## CHLRE_06g261900v5 – Uncharacterized protein, Chlamydomonas reinhardtii

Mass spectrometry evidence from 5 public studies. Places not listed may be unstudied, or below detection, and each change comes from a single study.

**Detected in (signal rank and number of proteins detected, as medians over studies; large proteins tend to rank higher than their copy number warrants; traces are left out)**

cultured cells	rank 2700 of 7100 (3 studies, 1800 to 3800)

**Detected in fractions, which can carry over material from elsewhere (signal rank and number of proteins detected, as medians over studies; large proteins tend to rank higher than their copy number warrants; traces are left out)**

cultured cells, cilia	rank 79 of 820 (1 study)
cilia	rank 290 of 1100 (1 study)